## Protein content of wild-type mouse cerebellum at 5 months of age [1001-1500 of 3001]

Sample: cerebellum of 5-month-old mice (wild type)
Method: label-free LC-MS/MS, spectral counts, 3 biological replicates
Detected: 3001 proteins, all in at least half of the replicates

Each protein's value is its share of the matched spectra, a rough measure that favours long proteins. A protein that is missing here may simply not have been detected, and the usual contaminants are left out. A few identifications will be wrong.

Cryzl2; 250 ppm
Mars1; 250 ppm
Septin6; 250 ppm
Cars1; 250 ppm
Smarca5; 250 ppm
Tom1l2; 250 ppm
Arfgap1; 250 ppm
Nadk2; 250 ppm
Fkbp3; 250 ppm
Arl8a; 250 ppm
Capza1; 250 ppm
Hspa1a; 250 ppm
Psmb4; 250 ppm
Khdrbs1; 250 ppm
Acot9; 250 ppm
Aldh4a1; 250 ppm
Ndufaf2; 250 ppm
Ubap2l; 250 ppm
Tsnax; 250 ppm
Sec23a; 250 ppm
Slc8a2; 250 ppm
Snta1; 250 ppm
Kit; 250 ppm
Gclc; 250 ppm
Pmpca; 250 ppm
Psmb5; 250 ppm
Relch; 250 ppm
Slc1a6; 250 ppm
Acyp1; 250 ppm
Fabp3; 250 ppm
Tbcb; 240 ppm
Picalm; 240 ppm
Ntm; 240 ppm
Ipo5; 240 ppm
Efr3b; 240 ppm
Apmap; 240 ppm
Mtfr1l; 240 ppm
Mmut; 240 ppm
Cstb; 240 ppm
Prpsap2; 240 ppm
Sbds; 240 ppm
Tceal3; 240 ppm
Gak; 240 ppm
Clybl; 240 ppm
Sh3gl1; 240 ppm
Emc1; 240 ppm
Nckipsd; 240 ppm
Tsfm; 240 ppm
Ndufs8; 240 ppm
Psmb1; 240 ppm
FAM120A; 240 ppm
Ptprd; 240 ppm
Tacc1; 240 ppm
Eif5; 240 ppm
Pdia6; 240 ppm
Kcnd2; 230 ppm
Syncrip; 230 ppm
Serpina3k; 230 ppm
Gmfb; 230 ppm
Ap3m2; 230 ppm
Dcps; 230 ppm
Nebl; 230 ppm
Rgs6; 230 ppm
Rhot1; 230 ppm
Shisa6; 230 ppm
Agk; 230 ppm
Rogdi; 230 ppm
Lancl2; 230 ppm
Slc2a3; 230 ppm
Hapln2; 230 ppm
Tmem30a; 230 ppm
Gdap1; 230 ppm
Hnrnpab; 230 ppm
Eml2; 230 ppm
Slc27a4; 230 ppm
Fah; 230 ppm
Map7d2; 230 ppm
Pcyox1; 230 ppm
Tmx3; 230 ppm
Cbs; 230 ppm
Nup155; 230 ppm
Atp5f1d; 230 ppm
Chchd3; 230 ppm
Slk; 230 ppm
Smarca2; 230 ppm
Apeh; 230 ppm
Pdxp; 230 ppm
Ap1m1; 230 ppm
Cygb; 230 ppm
Snx5; 230 ppm
Crat; 230 ppm
Maob; 230 ppm
Nampt; 230 ppm
Utrn; 230 ppm
Arpc5l; 230 ppm
Ndufb5; 230 ppm
Nlgn2; 230 ppm
Abr; 230 ppm
Elob; 230 ppm
Csnk2a2; 230 ppm
Lypla2; 230 ppm
Ajm1; 230 ppm
Dao; 230 ppm
Eci1; 230 ppm
Phpt1; 230 ppm
Ktn1; 230 ppm
Psma2; 230 ppm
Ndufa5; 230 ppm
Tmed10; 230 ppm
Kcnc3; 230 ppm
Cdc42bpb; 230 ppm
Nedd4; 230 ppm
Atp5mf; 230 ppm
Ddah2; 230 ppm
Tpd52l2; 230 ppm
Stx12; 230 ppm
Huwe1; 220 ppm
Unc13c; 220 ppm
Ykt6; 220 ppm
Pdcd5; 220 ppm
Tardbp; 220 ppm
Tollip; 220 ppm
Impact; 220 ppm
Dctn4; 220 ppm
Acot2; 220 ppm
Nf1; 220 ppm
Dip2c; 220 ppm
Ssb; 220 ppm
Abcb7; 220 ppm
Fn3krp; 220 ppm
Pgls; 220 ppm
Cnrip1; 220 ppm
Pakap; 220 ppm
Usp14; 220 ppm
Ppfia2; 220 ppm
Omg; 220 ppm
Cmtr1; 220 ppm
Ak2; 220 ppm
Dgkg; 220 ppm
Ezr; 220 ppm
Psme1; 220 ppm
Agpat3; 220 ppm
Nop56; 220 ppm
Hnrnpul1; 220 ppm
Them6; 220 ppm
Cttnbp2; 220 ppm
Chl1; 220 ppm
Eif3d; 220 ppm
Uba5; 220 ppm
Aldh3a2; 220 ppm
Ptges2; 220 ppm
Tecr; 220 ppm
Vps45; 220 ppm
Epn2; 220 ppm
Snw1; 220 ppm
Sarnp; 220 ppm
Hint2; 220 ppm
Qars1; 220 ppm
Erp44; 220 ppm
Opcml; 220 ppm
Fermt2; 220 ppm
Rab3gap1; 220 ppm
Cops6; 220 ppm
Uchl3; 210 ppm
Ppme1; 210 ppm
Ube2o; 210 ppm
Pin1; 210 ppm
Atp2b4; 210 ppm
Cdkn1b; 210 ppm
Sccpdh; 210 ppm
Ablim3; 210 ppm
Prune1; 210 ppm
Etnppl; 210 ppm
Sema7a; 210 ppm
Lancl1; 210 ppm
Slc25a18; 210 ppm
Basp1; 210 ppm
Prepl; 210 ppm
Acadm; 210 ppm
Ddost; 210 ppm
Tcea1; 210 ppm
Gabra6; 210 ppm
Mlc1; 210 ppm
Plpbp; 210 ppm
Vps13a; 210 ppm
Fahd2a; 210 ppm
Gna11; 210 ppm
Mpi; 210 ppm
Shmt2; 210 ppm
Osbp; 210 ppm
Rasa3; 210 ppm
Hspa2; 210 ppm
Fam98b; 210 ppm
Ubxn6; 210 ppm
Gpm6b; 210 ppm
Rabep1; 210 ppm
Rab11fip5; 210 ppm
Acin1; 210 ppm
Ces1c; 210 ppm
Sphkap; 210 ppm
Mtor; 210 ppm
Abcf2; 210 ppm
Tiprl; 210 ppm
Gad2; 200 ppm
Ndufa4; 200 ppm
Zmpste24; 200 ppm
Fabp7; 200 ppm
Sdr39u1; 200 ppm
Nars1; 200 ppm
Snx4; 200 ppm
Sod1; 200 ppm
Akr7a2; 200 ppm
Atp5mk; 200 ppm
Gstz1; 200 ppm
Lxn; 200 ppm
Pycr2; 200 ppm
Plxnb1; 200 ppm
Cpne1; 200 ppm
Cyb5r1; 200 ppm
Srm; 200 ppm
Raly; 200 ppm
Acsl1; 200 ppm
Aarsd1; 200 ppm
Wdr37; 200 ppm
Sorl1; 200 ppm
Gsr; 200 ppm
Itgav; 200 ppm
Tnpo1; 200 ppm
Uba3; 200 ppm
Nt5dc3; 200 ppm
Vcpip1; 200 ppm
Eif4b; 200 ppm
Syn3; 200 ppm
Trnt1; 200 ppm
Cyb5b; 200 ppm
Rnmt; 200 ppm
Lcmt1; 200 ppm
Nup93; 200 ppm
Map2k4; 200 ppm
Ndufa1; 200 ppm
Asah1; 200 ppm
Cryz; 200 ppm
Apoa4; 200 ppm
Epm2aip1; 200 ppm
Mgll; 200 ppm
Ccdc93; 190 ppm
Pycr3; 190 ppm
Fam162a; 190 ppm
Adam23; 190 ppm
Comt; 190 ppm
Hook3; 190 ppm
Wdr13; 190 ppm
Rpn2; 190 ppm
Uap1l1; 190 ppm
Vps33b; 190 ppm
Gspt1; 190 ppm
L2hgdh; 190 ppm
Them4; 190 ppm
Pdk2; 190 ppm
Lrrc59; 190 ppm
Ndufb6; 190 ppm
Bcas1; 190 ppm
Ocrl; 190 ppm
Bag6; 190 ppm
Dbt; 190 ppm
Tecpr1; 190 ppm
Ppp1r2; 190 ppm
Kcnj10; 190 ppm
Acadsb; 190 ppm
Dnpep; 190 ppm
Q8C8T6 (Myosin phosphatase Rho-interacting protein); 190 ppm
Pdxdc1; 190 ppm
Ide; 190 ppm
Pck2; 190 ppm
Scg2; 190 ppm
Lnpk; 190 ppm
Mapre1; 190 ppm
Pdp1; 190 ppm
Olfm3; 190 ppm
Ttr; 190 ppm
Eci2; 190 ppm
Stub1; 190 ppm
Nomo1; 190 ppm
Sorbs1; 190 ppm
Ccdc92; 190 ppm
Mecr; 180 ppm
Sec14l2; 180 ppm
Tbc1d10b; 180 ppm
Tpm4; 180 ppm
Msra; 180 ppm
Aldh18a1; 180 ppm
Tfg; 180 ppm
Mpst; 180 ppm
Alad; 180 ppm
Acads; 180 ppm
Mif; 180 ppm
Wnk1; 180 ppm
Map6d1; 180 ppm
Clu; 180 ppm
Stxbp5; 180 ppm
Slc27a1; 180 ppm
Dek; 180 ppm
Spart; 180 ppm
Hsd17b11; 180 ppm
Blvrb; 180 ppm
Kyat3; 180 ppm
Efhd2; 180 ppm
Psmb2; 180 ppm
Naxd; 180 ppm
Ndufa3; 180 ppm
Mark2; 180 ppm
Dlgap4; 180 ppm
Spag9; 180 ppm
Sec13; 180 ppm
Rgs8; 180 ppm
Echdc1; 180 ppm
Lman2; 180 ppm
Mon2; 180 ppm
Slc6a17; 180 ppm
Lactb; 180 ppm
Rabggta; 180 ppm
Acad8; 180 ppm
Nup133; 180 ppm
Syngr3; 180 ppm
Esyt1; 180 ppm
Actr3b; 180 ppm
Arhgap35; 180 ppm
Nmral1; 180 ppm
Afdn; 180 ppm
Csnk1g3; 180 ppm
Cmas; 180 ppm
Dlgap1; 180 ppm
Slc6a1; 180 ppm
Cadm2; 180 ppm
Fdps; 180 ppm
Pex5l; 180 ppm
Ranbp3; 180 ppm
Ndufs7; 180 ppm
Asap1; 180 ppm
Crkl; 180 ppm
Me2; 180 ppm
Mtarc2; 180 ppm
Eif3h; 180 ppm
Zc2hc1a; 180 ppm
Wdr44; 180 ppm
Pank4; 180 ppm
Rbm25; 180 ppm
Arl6ip5; 180 ppm
Ensa; 180 ppm
Rpl21; 170 ppm
Ublcp1; 170 ppm
Gss; 170 ppm
Atp5mg; 170 ppm
Cirbp; 170 ppm
Exoc8; 170 ppm
Ckap4; 170 ppm
Pcbp3; 170 ppm
Daam1; 170 ppm
Ppp1r16b; 170 ppm
Slc6a9; 170 ppm
Dhdh; 170 ppm
Hsd17b12; 170 ppm
Ppp1r21; 170 ppm
Arfgef1; 170 ppm
Trim32; 170 ppm
Rp2; 170 ppm
Arhgap21; 170 ppm
Fgg; 170 ppm
Apoo; 170 ppm
Isoc2a; 170 ppm
Gnpda2; 170 ppm
Eps8l2; 170 ppm
Sms; 170 ppm
Kpna3; 170 ppm
Hycc2; 170 ppm
Sorbs2; 170 ppm
Adprs; 170 ppm
Bclaf1; 170 ppm
Setd7; 170 ppm
Sec23ip; 170 ppm
Txndc5; 170 ppm
Snap47; 170 ppm
Fam131b; 170 ppm
Amer2; 170 ppm
Gcn1; 170 ppm
Atg2b; 170 ppm
Bcar1; 170 ppm
Ranbp1; 170 ppm
Rftn2; 170 ppm
Pdpr; 170 ppm
Osbpl6; 170 ppm
Mug1; 170 ppm
Pafah1b3; 160 ppm
Gpsm1; 160 ppm
Guk1; 160 ppm
Msh2; 160 ppm
Timm9; 160 ppm
Cbr3; 160 ppm
Vta1; 160 ppm
Ccdc88a; 160 ppm
Nqo1; 160 ppm
Eif4e; 160 ppm
Dazap1; 160 ppm
Mtss2; 160 ppm
Cdv3; 160 ppm
Vac14; 160 ppm
RTRAF; 160 ppm
Ufc1; 160 ppm
Slc8a1; 160 ppm
Myg1; 160 ppm
Hpx; 160 ppm
Agrn; 160 ppm
Uqcrh; 160 ppm
Dnajc8; 160 ppm
Rheb; 160 ppm
S100a13; 160 ppm
Snx30; 160 ppm
Arhgap1; 160 ppm
Adgrl3; 160 ppm
Serpina1a; 160 ppm
Atp5f1e; 160 ppm
Ddx42; 160 ppm
Pea15; 160 ppm
Eif4g2; 160 ppm
Fam136a; 160 ppm
Limch1; 160 ppm
Pip4k2c; 160 ppm
Timm50; 160 ppm
Pepd; 160 ppm
Sephs1; 160 ppm
Ubl4a; 160 ppm
Tars1; 160 ppm
Slirp; 160 ppm
M6pr; 160 ppm
Emc2; 160 ppm
Acy1; 160 ppm
Snrnp40; 160 ppm
Camkk2; 160 ppm
RO60; 160 ppm
Hapln4; 160 ppm
Adprh; 160 ppm
Selenbp2; 160 ppm
Dguok; 160 ppm
Copg1; 160 ppm
Rbp1; 160 ppm
Abhd10; 160 ppm
Arfip1; 160 ppm
Hsd11b1; 160 ppm
Kgd4; 160 ppm
Atp9a; 160 ppm
Itpa; 160 ppm
Vps33a; 160 ppm
Dhrs7b; 160 ppm
Rpl27a; 160 ppm
Scarb2; 160 ppm
Abcb1a; 160 ppm
Gas7; 160 ppm
Eps8; 160 ppm
Ighg2c; 160 ppm
Gde1; 160 ppm
Spg7; 150 ppm
Oxsr1; 150 ppm
Pex19; 150 ppm
Plxna4; 150 ppm
Nedd4l; 150 ppm
Cntfr; 150 ppm
Abhd6; 150 ppm
Arl3; 150 ppm
Fat1; 150 ppm
Lrpap1; 150 ppm
Fech; 150 ppm
Cox5b; 150 ppm
Psmb6; 150 ppm
Ndufa11; 150 ppm
Metap2; 150 ppm
Igsf21; 150 ppm
Mtpn; 150 ppm
Nae1; 150 ppm
Thyn1; 150 ppm
Gclm; 150 ppm
Cfap36; 150 ppm
Nap1l4; 150 ppm
Scyl2; 150 ppm
Arsa; 150 ppm
Acss1; 150 ppm
Hectd4; 150 ppm
Gltp; 150 ppm
Fam107b; 150 ppm
Aspa; 150 ppm
Alcam; 150 ppm
Coro2a; 150 ppm
Scn1a; 150 ppm
Wdfy1; 150 ppm
Son; 150 ppm
Gpt; 150 ppm
Bcs1l; 150 ppm
Plin3; 150 ppm
Chgb; 150 ppm
Slc20a2; 150 ppm
Dnajb4; 150 ppm